## GPN-loop GTPase 3 (CELE_Y75B8A.14) in Caenorhabditis elegans [Q9XW68]

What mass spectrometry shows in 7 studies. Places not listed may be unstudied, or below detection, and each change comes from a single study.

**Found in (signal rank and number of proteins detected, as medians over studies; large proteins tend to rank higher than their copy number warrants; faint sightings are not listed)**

- larva — #2200 of 3300 (1 study)
- whole animal — #3200 of 6000 (1 study)
- whole body — #3000 of 5100 (3 studies, 3000 to 3400)
- whole organism — #3000 of 4500 (1 study)
- young adult — #3600 of 5400 (1 study)

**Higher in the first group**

- day 15 vs day 1 of adulthood, wild type — whole adult C. elegans worms — 1.9-fold (n=4)

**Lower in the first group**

- daf-2(e1370) vs wild type, both at day 15 of adulthood — whole adult C. elegans worms — 3.1-fold (n=4)